# Proteome of human cultured cells expressing wild-type NAMPT (rows 1–408 of 2857)

Nicotinamide phosphoribosyltransferase (NAMPT) is the rate-limiting enzyme of the salvage pathway that makes NAD+, and interferon induces it. The study reports that NAMPT also removes phosphoribosyl groups from herpes simplex virus 1 structural proteins, and that this restricts viral replication independently of NAD+ synthesis. Here, digests of human cultured cells expressing wild-type NAMPT were analysed by label-free mass spectrometry.

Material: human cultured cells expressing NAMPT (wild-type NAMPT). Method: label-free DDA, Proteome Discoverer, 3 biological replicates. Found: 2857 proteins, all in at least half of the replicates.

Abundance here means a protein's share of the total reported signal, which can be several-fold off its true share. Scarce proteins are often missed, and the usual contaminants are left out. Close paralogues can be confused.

  H4C1, Histone H4	7.3%
  H2BC18, Histone H2B type 2-F	4.5%
  ACTB, Actin, cytoplasmic 1	4%
  H2AC20, Histone H2A type 2-C	3.9%
  HSPA5, Endoplasmic reticulum chaperone BiP	2.5%
  VIM, Vimentin	1.7%
  HSPA1B, Heat shock 70 kDa protein 1B	1.6%
  HSPD1, 60 kDa heat shock protein, mitochondrial	1.5%
  HSP90B1, Endoplasmin	1.5%
  HSP90AA1, Heat shock protein HSP 90-alpha	1.4%
  ENO1, Alpha-enolase	1.3%
  EEF1A1, Elongation factor 1-alpha 1	1.3%
  PDIA4, Protein disulfide-isomerase A4	1.3%
  NPM1, Nucleophosmin	0.99%
  EEF2, Elongation factor 2	0.91%
  H1-3, Histone H1.3	0.9%
  TUBA1A, Tubulin alpha-1A chain	0.76%
  SLC25A5, ADP/ATP translocase 2	0.72%
  GAPDH, Glyceraldehyde-3-phosphate dehydrogenase	0.69%
  PRDX1, Peroxiredoxin-1	0.67%
  HSPA8, Heat shock cognate 71 kDa protein	0.64%
  YWHAE, 14-3-3 protein epsilon	0.59%
  HNRNPA2B1, Heterogeneous nuclear ribonucleoproteins A2/B1	0.57%
  HNRNPA1, Heterogeneous nuclear ribonucleoprotein A1	0.53%
  TUBB, Tubulin beta chain	0.5%
  CANX, Calnexin	0.48%
  HNRNPM, Heterogeneous nuclear ribonucleoprotein M	0.47%
  LDHB, L-lactate dehydrogenase B chain	0.46%
  NCL, Nucleolin	0.46%
  CALR, Calreticulin	0.46%
  P4HB, Protein disulfide-isomerase	0.45%
  PPIB, Peptidyl-prolyl cis-trans isomerase B	0.44%
  ALDOA, Fructose-bisphosphate aldolase A	0.43%
  HSP90AB1, Heat shock protein HSP 90-beta	0.42%
  ATP5F1B, ATP synthase F(1) complex subunit beta, mitochondrial	0.4%
  ATP5F1A, ATP synthase F(1) complex subunit alpha, mitochondrial	0.39%
  HNRNPK, Heterogeneous nuclear ribonucleoprotein K	0.37%
  HSPA9, Stress-70 protein, mitochondrial	0.37%
  PKM, Pyruvate kinase PKM	0.35%
  UBA52, Ubiquitin-ribosomal protein eL40 fusion protein	0.35%
  HNRNPU, Heterogeneous nuclear ribonucleoprotein U	0.35%
  NME2, Nucleoside diphosphate kinase B	0.33%
  YWHAZ, 14-3-3 protein zeta/delta	0.29%
  HNRNPC, Heterogeneous nuclear ribonucleoproteins C1/C2	0.28%
  PARP1, Poly [ADP-ribose] polymerase 1	0.27%
  MDH2, Malate dehydrogenase, mitochondrial	0.27%
  PDIA3, Protein disulfide-isomerase A3	0.26%
  RPS4X, Small ribosomal subunit protein eS4, X isoform	0.25%
  EEF1G, Elongation factor 1-gamma	0.24%
  RPS3, Small ribosomal subunit protein uS3	0.24%
  CCT8, T-complex protein 1 subunit theta	0.24%
  LDHA, L-lactate dehydrogenase A chain	0.24%
  SFPQ, Splicing factor, proline- and glutamine-rich	0.23%
  TPI1, Triosephosphate isomerase	0.22%
  PDIA6, Protein disulfide-isomerase A6	0.22%
  PITRM1, Presequence protease, mitochondrial	0.22%
  HSPE1, 10 kDa heat shock protein, mitochondrial	0.21%
  HYOU1, Hypoxia up-regulated protein 1	0.21%
  ILF3, Interleukin enhancer-binding factor 3	0.21%
  RPL13, Large ribosomal subunit protein eL13	0.21%
  LIN7A, Protein lin-7 homolog A	0.21%
  TKT, Transketolase	0.2%
  PPIA, Peptidyl-prolyl cis-trans isomerase A	0.2%
  RPL4, Large ribosomal subunit protein uL4	0.2%
  EIF4A1, Eukaryotic initiation factor 4A-I	0.2%
  RPL6, Large ribosomal subunit protein eL6	0.2%
  NONO, Non-POU domain-containing octamer-binding protein	0.2%
  DHX9, ATP-dependent RNA helicase A	0.19%
  RBMX, RNA-binding motif protein, X chromosome	0.19%
  GANAB, Neutral alpha-glucosidase AB	0.18%
  RPL8, Large ribosomal subunit protein uL2	0.18%
  RPS18, Small ribosomal subunit protein uS13	0.18%
  RPL7A, Large ribosomal subunit protein eL8	0.18%
  RPS3A, Small ribosomal subunit protein eS1	0.17%
  LMNB1, Lamin-B1	0.17%
  STIP1, Stress-induced-phosphoprotein 1	0.17%
  GOT2, Aspartate aminotransferase, mitochondrial	0.17%
  RPS2, Small ribosomal subunit protein uS5	0.17%
  CCT4, T-complex protein 1 subunit delta	0.17%
  DDX21, Nucleolar RNA helicase 2	0.17%
  RPLP0, Large ribosomal subunit protein uL10	0.16%
  FASN, Fatty acid synthase	0.16%
  DDX5, Probable ATP-dependent RNA helicase DDX5	0.16%
  PHB1, Prohibitin 1	0.15%
  PGK1, Phosphoglycerate kinase 1	0.15%
  CCT2, T-complex protein 1 subunit beta	0.15%
  PHB2, Prohibitin-2	0.15%
  CLTC, Clathrin heavy chain 1	0.15%
  SND1, Staphylococcal nuclease domain-containing protein 1	0.14%
  RPN1, Dolichyl-diphosphooligosaccharide--protein glycosyltransferase subunit 1	0.14%
  PDHA1, Pyruvate dehydrogenase E1 component subunit alpha, somatic form, mitochondrial	0.14%
  RPL7, Large ribosomal subunit protein uL30	0.14%
  FLNA, Filamin-A	0.14%
  RPL3, Large ribosomal subunit protein uL3	0.14%
  CCT6A, T-complex protein 1 subunit zeta	0.14%
  RPS9, Small ribosomal subunit protein uS4	0.14%
  TUFM, Elongation factor Tu, mitochondrial	0.14%
  ANXA6, Annexin A6	0.14%
  ANXA2, Annexin A2	0.14%
  MYH9, Myosin-9	0.14%
  RBBP4, Histone-binding protein RBBP4	0.14%
  PFN1, Profilin-1	0.14%
  RAN, GTP-binding nuclear protein Ran	0.14%
  EIF4A3, Eukaryotic initiation factor 4A-III	0.14%
  DDX39B, Spliceosome RNA helicase DDX39B	0.14%
  PSMC2, 26S proteasome regulatory subunit 7	0.13%
  GPI, Glucose-6-phosphate isomerase	0.13%
  PABPC1, Polyadenylate-binding protein 1	0.13%
  VCP, Transitional endoplasmic reticulum ATPase	0.13%
  HNRNPA3, Heterogeneous nuclear ribonucleoprotein A3	0.13%
  XRCC6, X-ray repair cross-complementing protein 6	0.13%
  EIF5A, Eukaryotic translation initiation factor 5A-1	0.13%
  IMPDH2, Inosine-5'-monophosphate dehydrogenase 2	0.13%
  PTBP1, Polypyrimidine tract-binding protein 1	0.13%
  CCT7, T-complex protein 1 subunit eta	0.12%
  RPL31, Large ribosomal subunit protein eL31	0.12%
  PGAM1, Phosphoglycerate mutase 1	0.12%
  RACK1, Small ribosomal subunit protein RACK1	0.12%
  RAB1A, Ras-related protein Rab-1A	0.12%
  XRCC5, X-ray repair cross-complementing protein 5	0.12%
  CCT3, T-complex protein 1 subunit gamma	0.12%
  RPS14, Small ribosomal subunit protein uS11	0.12%
  ATP1A1, Sodium/potassium-transporting ATPase subunit alpha-1	0.12%
  H2BC26, Histone H2B type 3-B	0.12%
  TCP1, T-complex protein 1 subunit alpha	0.12%
  RPL26, Large ribosomal subunit protein uL24	0.12%
  PLS3, Plastin-3	0.11%
  EZR, Ezrin	0.11%
  CKB, Creatine kinase B-type	0.11%
  SLC25A3, Solute carrier family 25 member 3	0.11%
  CCT5, T-complex protein 1 subunit epsilon	0.11%
  RPL23A, Large ribosomal subunit protein uL23	0.11%
  HSPA4, Heat shock 70 kDa protein 4	0.11%
  EIF3L, Eukaryotic translation initiation factor 3 subunit L	0.11%
  MTHFD1, C-1-tetrahydrofolate synthase, cytoplasmic	0.11%
  NAMPT, Nicotinamide phosphoribosyltransferase	0.11%
  RPL18, Large ribosomal subunit protein eL18	0.11%
  RPL19, Large ribosomal subunit protein eL19	0.11%
  AHCY, Adenosylhomocysteinase	0.11%
  HNRNPH1, Heterogeneous nuclear ribonucleoprotein H	0.11%
  DYNC1H1, Cytoplasmic dynein 1 heavy chain 1	0.11%
  RPL15, Large ribosomal subunit protein eL15	0.11%
  PA2G4, Proliferation-associated protein 2G4	0.11%
  RPS7, Small ribosomal subunit protein eS7	0.1%
  RPS8, Small ribosomal subunit protein eS8	0.1%
  GCN1, Stalled ribosome sensor GCN1	0.1%
  ACLY, ATP-citrate synthase	0.1%
  PRDX2, Peroxiredoxin-2	0.1%
  RPL11, Large ribosomal subunit protein uL5	0.099%
  TBL3, Transducin beta-like protein 3	0.098%
  CS, Citrate synthase, mitochondrial	0.098%
  PRPF19, Pre-mRNA-processing factor 19	0.097%
  TUBB4B, Tubulin beta-4B chain	0.096%
  SRSF1, Serine/arginine-rich splicing factor 1	0.096%
  RPL27, Large ribosomal subunit protein eL27	0.096%
  VCL, Vinculin	0.095%
  TRAP1, Heat shock protein 75 kDa, mitochondrial	0.093%
  VDAC2, Non-selective voltage-gated ion channel VDAC2	0.093%
  PHGDH, D-3-phosphoglycerate dehydrogenase	0.093%
  PSMD2, 26S proteasome non-ATPase regulatory subunit 2	0.092%
  RPS19, Small ribosomal subunit protein eS19	0.091%
  PCNA, Proliferating cell nuclear antigen	0.091%
  KHSRP, Far upstream element-binding protein 2	0.091%
  SSBP1, Single-stranded DNA-binding protein, mitochondrial	0.09%
  RPL13A, Large ribosomal subunit protein uL13	0.089%
  UBA1, Ubiquitin-like modifier-activating enzyme 1	0.089%
  HADHA, Trifunctional enzyme subunit alpha, mitochondrial	0.089%
  RPL5, Large ribosomal subunit protein uL18	0.089%
  MATR3, Matrin-3	0.087%
  ECI1, Enoyl-CoA delta isomerase 1, mitochondrial	0.087%
  DDX17, Probable ATP-dependent RNA helicase DDX17	0.087%
  RPS11, Small ribosomal subunit protein uS17	0.086%
  RPL10, Large ribosomal subunit protein uL16	0.085%
  H3-7, Histone H3-7	0.085%
  ATAD3A, ATPase family AAA domain-containing protein 3A	0.085%
  HNRNPR, Heterogeneous nuclear ribonucleoprotein R	0.084%
  KPNB1, Importin subunit beta-1	0.084%
  RPS16, Small ribosomal subunit protein uS9	0.084%
  H2AZ2, Histone H2A.V	0.084%
  NUDC, Nuclear migration protein nudC	0.084%
  ANXA5, Annexin A5	0.084%
  YWHAH, 14-3-3 protein eta	0.084%
  HNRNPL, Heterogeneous nuclear ribonucleoprotein L	0.083%
  RPSA, Small ribosomal subunit protein uS2	0.083%
  EEF1D, Elongation factor 1-delta	0.082%
  LRPPRC, Leucine-rich PPR motif-containing protein, mitochondrial	0.082%
  NAT10, RNA cytidine acetyltransferase	0.081%
  NME1, Nucleoside diphosphate kinase A	0.081%
  IMMT, MICOS complex subunit MIC60	0.081%
  RPL10A, Large ribosomal subunit protein uL1	0.081%
  SUPT16H, FACT complex subunit SPT16	0.081%
  SF3B1, Splicing factor 3B subunit 1	0.08%
  PRPF8, Pre-mRNA-processing-splicing factor 8	0.08%
  PRDX6, Peroxiredoxin-6	0.079%
  STRAP, Serine-threonine kinase receptor-associated protein	0.078%
  RPN2, Dolichyl-diphosphooligosaccharide--protein glycosyltransferase subunit 2	0.078%
  RPL17, Large ribosomal subunit protein uL22	0.077%
  SHMT2, Serine hydroxymethyltransferase, mitochondrial	0.077%
  TAGLN2, Transgelin-2	0.077%
  EPRS1, Bifunctional glutamate/proline--tRNA ligase	0.076%
  RPL14, Large ribosomal subunit protein eL14	0.075%
  RPS6, Small ribosomal subunit protein eS6	0.074%
  PTMA, Prothymosin alpha	0.074%
  AHSA1, Activator of 90 kDa heat shock protein ATPase homolog 1	0.074%
  PRDX3, Thioredoxin-dependent peroxide reductase, mitochondrial	0.074%
  SSB, Lupus La protein	0.074%
  DHX15, ATP-dependent RNA helicase DHX15	0.074%
  LMNA, Prelamin-A/C	0.073%
  VDAC1, Non-selective voltage-gated ion channel VDAC1	0.073%
  ALDH18A1, Delta-1-pyrroline-5-carboxylate synthase	0.073%
  RPL28, Large ribosomal subunit protein eL28	0.071%
  HNRNPD, Heterogeneous nuclear ribonucleoprotein D0	0.071%
  NASP, Nuclear autoantigenic sperm protein	0.071%
  RPL18A, Large ribosomal subunit protein eL20	0.07%
  PRKCSH, Glucosidase 2 subunit beta	0.069%
  NOP56, Nucleolar protein 56	0.069%
  RTCB, RNA-splicing ligase RtcB homolog	0.069%
  DARS1, Aspartate--tRNA ligase, cytoplasmic	0.068%
  TMPO, Lamina-associated polypeptide 2, isoform alpha	0.068%
  SNRNP200, U5 small nuclear ribonucleoprotein 200 kDa helicase	0.067%
  AARS1, Alanine--tRNA ligase, cytoplasmic	0.067%
  AIFM1, Apoptosis-inducing factor 1, mitochondrial	0.067%
  FBL, rRNA 2'-O-methyltransferase fibrillarin	0.066%
  GART, Trifunctional purine biosynthetic protein adenosine-3	0.066%
  SRSF7, Serine/arginine-rich splicing factor 7	0.066%
  CYCS, Cytochrome c	0.066%
  SFXN1, Sideroflexin-1	0.066%
  RPS15A, Small ribosomal subunit protein uS8	0.065%
  ATP2A2, Sarcoplasmic/endoplasmic reticulum calcium ATPase 2	0.065%
  IGF2BP1, Insulin-like growth factor 2 mRNA-binding protein 1	0.065%
  CFL1, Cofilin-1	0.065%
  RPL27A, Large ribosomal subunit protein uL15	0.065%
  RPLP2, Large ribosomal subunit protein P2	0.064%
  RFC4, Replication factor C subunit 4	0.064%
  TRIM28, Transcription intermediary factor 1-beta	0.064%
  PRKDC, DNA-dependent protein kinase catalytic subunit	0.063%
  ILF2, Interleukin enhancer-binding factor 2	0.063%
  PARK7, Parkinson disease protein 7	0.063%
  PAICS, Bifunctional phosphoribosylaminoimidazole carboxylase/phosphoribosylaminoimidazole succinocarboxamide synthetase	0.063%
  PGD, 6-phosphogluconate dehydrogenase, decarboxylating	0.062%
  FUS, RNA-binding protein FUS	0.062%
  RPS13, Small ribosomal subunit protein uS15	0.062%
  ST13, Hsc70-interacting protein	0.061%
  GSTP1, Glutathione S-transferase P	0.061%
  MANF, Mesencephalic astrocyte-derived neurotrophic factor	0.061%
  ATIC, Bifunctional purine biosynthesis protein ATIC	0.06%
  RPL12, Large ribosomal subunit protein uL11	0.06%
  ACAT1, Acetyl-CoA acetyltransferase, mitochondrial	0.06%
  NUP93, Nuclear pore complex protein Nup93	0.059%
  RBM14, RNA-binding protein 14	0.059%
  MDH1, Malate dehydrogenase, cytoplasmic	0.059%
  FKBP4, Peptidyl-prolyl cis-trans isomerase FKBP4	0.058%
  SERBP1, SERPINE1 mRNA-binding protein 1	0.058%
  SET, Protein SET	0.057%
  COPA, Coatomer subunit alpha	0.057%
  H1-0, Histone H1.0	0.057%
  C1QBP, Complement component 1 Q subcomponent-binding protein, mitochondrial	0.057%
  TALDO1, Transaldolase	0.057%
  RFC3, Replication factor C subunit 3	0.057%
  NCBP1, Nuclear cap-binding protein subunit 1	0.055%
  PSMB1, Proteasome subunit beta type-1	0.055%
  SF3B3, Splicing factor 3B subunit 3	0.055%
  SEC61A1, Protein transport protein Sec61 subunit alpha isoform 1	0.055%
  CKAP4, Cytoskeleton-associated protein 4	0.055%
  CAND1, Cullin-associated NEDD8-dissociated protein 1	0.054%
  BCAP31, B-cell receptor-associated protein 31	0.054%
  EIF3A, Eukaryotic translation initiation factor 3 subunit A	0.054%
  TOP2A, DNA topoisomerase 2-alpha	0.053%
  RPS12, Small ribosomal subunit protein eS12	0.053%
  TPR, Nucleoprotein TPR	0.053%
  ACO2, Aconitate hydratase, mitochondrial	0.053%
  PRDX4, Peroxiredoxin-4	0.052%
  RPL22, Large ribosomal subunit protein eL22	0.052%
  COPS3, COP9 signalosome complex subunit 3	0.052%
  RPL24, Large ribosomal subunit protein eL24	0.051%
  EIF4G1, Eukaryotic translation initiation factor 4 gamma 1	0.051%
  RPS20, Small ribosomal subunit protein uS10	0.051%
  RPL23, Large ribosomal subunit protein uL14	0.051%
  ACTN4, Alpha-actinin-4	0.051%
  SNRNP70, U1 small nuclear ribonucleoprotein 70 kDa	0.051%
  HADHB, Trifunctional enzyme subunit beta, mitochondrial	0.051%
  ATP5PB, ATP synthase peripheral stalk subunit b, mitochondrial	0.051%
  RPL35, Large ribosomal subunit protein uL29	0.051%
  GDI2, Rab GDP dissociation inhibitor beta	0.051%
  ECHS1, Enoyl-CoA hydratase, mitochondrial	0.05%
  YARS1, Tyrosine--tRNA ligase, cytoplasmic	0.05%
  MSN, Moesin	0.05%
  HSD17B4, Peroxisomal multifunctional enzyme type 2	0.05%
  RPL34, Large ribosomal subunit protein eL34	0.05%
  HMGB1, High mobility group protein B1	0.049%
  UQCRC2, Cytochrome b-c1 complex subunit 2, mitochondrial	0.049%
  GLUD1, Glutamate dehydrogenase 1, mitochondrial	0.049%
  FLNB, Filamin-B	0.049%
  MYBBP1A, Myb-binding protein 1A	0.049%
  YBX1, Y-box-binding protein 1	0.049%
  RANGAP1, Ran GTPase-activating protein 1	0.049%
  H2AC21, Histone H2A type 2-B	0.049%
  HNRNPH3, Heterogeneous nuclear ribonucleoprotein H3	0.049%
  RPL35A, Large ribosomal subunit protein eL33	0.049%
  XPO1, Exportin-1	0.048%
  MACROH2A1, Core histone macro-H2A.1	0.048%
  SRRM2, Serine/arginine repetitive matrix protein 2	0.048%
  TPT1, Translationally-controlled tumor protein	0.047%
  FERMT2, Fermitin family homolog 2	0.047%
  RPL32, Large ribosomal subunit protein eL32	0.047%
  UCHL1, Ubiquitin carboxyl-terminal hydrolase isozyme L1	0.047%
  SDHA, Succinate dehydrogenase [ubiquinone] flavoprotein subunit, mitochondrial	0.047%
  SNRPD2, Small nuclear ribonucleoprotein Sm D2	0.047%
  PCBP1, Poly(rC)-binding protein 1	0.046%
  MAP4, Microtubule-associated protein 4	0.046%
  PRPS1, Ribose-phosphate pyrophosphokinase 1	0.046%
  ARF3, ADP-ribosylation factor 3	0.046%
  ATP5IF1, ATPase inhibitor, mitochondrial	0.046%
  TXN, Thioredoxin	0.046%
  PSMA1, Proteasome subunit alpha type-1	0.046%
  ATP5PO, ATP synthase peripheral stalk subunit OSCP, mitochondrial	0.046%
  PSMD3, 26S proteasome non-ATPase regulatory subunit 3	0.046%
  HK1, Hexokinase-1	0.045%
  DDB1, DNA damage-binding protein 1	0.045%
  ETFB, Electron transfer flavoprotein subunit beta	0.045%
  RPL21, Large ribosomal subunit protein eL21	0.045%
  PCBP2, Poly(rC)-binding protein 2	0.045%
  CA2, Carbonic anhydrase 2	0.045%
  DLD, Dihydrolipoyl dehydrogenase, mitochondrial	0.045%
  UTP20, Small subunit processome component 20 homolog	0.044%
  ATP5F1C, ATP synthase F(1) complex subunit gamma, mitochondrial	0.044%
  CFL2, Cofilin-2	0.044%
  RARS1, Arginine--tRNA ligase, cytoplasmic	0.044%
  PSMD1, 26S proteasome non-ATPase regulatory subunit 1	0.044%
  SRSF2, Serine/arginine-rich splicing factor 2	0.044%
  KPNA2, Importin subunit alpha-1	0.044%
  RANBP1, Ran-specific GTPase-activating protein	0.043%
  MCM6, DNA replication licensing factor MCM6	0.043%
  DNAJB11, DnaJ homolog subfamily B member 11	0.043%
  RAB11B, Ras-related protein Rab-11B	0.043%
  STOML2, Stomatin-like protein 2, mitochondrial	0.043%
  THRAP3, Thyroid hormone receptor-associated protein 3	0.043%
  RSL1D1, Ribosomal L1 domain-containing protein 1	0.043%
  SMARCA5, SWI/SNF-related matrix-associated actin-dependent regulator of chromatin subfamily A member 5	0.042%
  PPP2R1A, Serine/threonine-protein phosphatase 2A 65 kDa regulatory subunit A alpha isoform	0.042%
  SF3A1, Splicing factor 3A subunit 1	0.042%
  ARF5, ADP-ribosylation factor 5	0.042%
  NOP2, 28S rRNA (cytosine(4447)-C(5))-methyltransferase	0.042%
  CTSD, Cathepsin D	0.041%
  HSD17B10, 3-hydroxyacyl-CoA dehydrogenase type-2	0.041%
  RPL30, Large ribosomal subunit protein eL30	0.041%
  TARS1, Threonine--tRNA ligase 1, cytoplasmic	0.041%
  NOLC1, Nucleolar and coiled-body phosphoprotein 1	0.04%
  YWHAB, 14-3-3 protein beta/alpha	0.04%
  IK, Protein Red	0.04%
  LUC7L2, Putative RNA-binding protein Luc7-like 2	0.04%
  RPS25, Small ribosomal subunit protein eS25	0.039%
  CSE1L, Exportin-2	0.039%
  CAD, Multifunctional protein CAD	0.039%
  PRPF6, Pre-mRNA-processing factor 6	0.039%
  RCC1, Regulator of chromosome condensation	0.039%
  IQGAP1, Ras GTPase-activating-like protein IQGAP1	0.039%
  NUP107, Nuclear pore complex protein Nup107	0.038%
  AQR, RNA helicase aquarius	0.038%
  ARF4, ADP-ribosylation factor 4	0.038%
  ANP32A, Acidic leucine-rich nuclear phosphoprotein 32 family member A	0.038%
  MYH10, Myosin-10	0.038%
  UQCRC1, Cytochrome b-c1 complex subunit 1, mitochondrial	0.038%
  APEX1, DNA repair nuclease/redox regulator APEX1	0.038%
  NUMA1, Nuclear mitotic apparatus protein 1	0.038%
  UBE2O, (E3-independent) E2 ubiquitin-conjugating enzyme	0.038%
  SF3B2, Splicing factor 3B subunit 2	0.037%
  IARS1, Isoleucine--tRNA ligase, cytoplasmic	0.037%
  CHORDC1, Cysteine and histidine-rich domain-containing protein 1	0.037%
  SSRP1, FACT complex subunit SSRP1	0.037%
  QARS1, Glutamine--tRNA ligase	0.037%
  RAB7A, Ras-related protein Rab-7a	0.037%
  MARCKS, Myristoylated alanine-rich C-kinase substrate	0.037%
  MAPRE1, Microtubule-associated protein RP/EB family member 1	0.037%
  RUVBL1, RuvB-like 1	0.036%
  RUVBL2, RuvB-like 2	0.036%
  NSDHL, Sterol-4-alpha-carboxylate 3-dehydrogenase, decarboxylating	0.036%
  ETFA, Electron transfer flavoprotein subunit alpha, mitochondrial	0.036%
  SRSF6, Serine/arginine-rich splicing factor 6	0.036%
  PEBP1, Phosphatidylethanolamine-binding protein 1	0.036%
  CAPZB, F-actin-capping protein subunit beta	0.036%
  NCOA5, Nuclear receptor coactivator 5	0.036%
  PSMA5, Proteasome subunit alpha type-5	0.036%
  ATP1B3, Sodium/potassium-transporting ATPase subunit beta-3	0.036%
  DDX1, ATP-dependent RNA helicase DDX1	0.036%
  DDX3X, ATP-dependent RNA helicase DDX3X	0.036%
  RPS26, Small ribosomal subunit protein eS26	0.036%
  FUBP1, Far upstream element-binding protein 1	0.036%
  EFTUD2, 116 kDa U5 small nuclear ribonucleoprotein component	0.035%
  ACADM, Medium-chain specific acyl-CoA dehydrogenase, mitochondrial	0.035%
  BCLAF1, Bcl-2-associated transcription factor 1	0.035%
  GTF3C3, General transcription factor 3C polypeptide 3	0.035%
  ARHGDIA, Rho GDP-dissociation inhibitor 1	0.035%
  RPS10, Small ribosomal subunit protein eS10	0.035%
  CPNE3, Copine-3	0.035%
  PSMA7, Proteasome subunit alpha type-7	0.035%
  PUF60, Poly(U)-binding-splicing factor PUF60	0.035%
  GTF2I, General transcription factor II-I	0.035%
  HPRT1, Hypoxanthine-guanine phosphoribosyltransferase	0.035%
  MTDH, Protein LYRIC	0.035%
  RCC2, Protein RCC2	0.035%
  LMNB2, Lamin-B2	0.035%
  ELAVL1, ELAV-like protein 1	0.034%
  MCM4, DNA replication licensing factor MCM4	0.034%
  RPS23, Small ribosomal subunit protein uS12	0.034%
  MCM2, DNA replication licensing factor MCM2	0.034%
  HSPH1, Heat shock protein 105 kDa	0.034%
  AKR1B1, Aldo-keto reductase family 1 member B1	0.034%

Core histones and cytoplasmic actin lead the list, followed by ER chaperones (BiP, endoplasmin, PDIA4, calreticulin, calnexin), cytosolic and mitochondrial heat shock proteins, and glycolytic enzymes such as enolase, GAPDH and aldolase. This is the usual make-up of a whole-cell lysate. The cell line is not specified, and only human proteins are listed.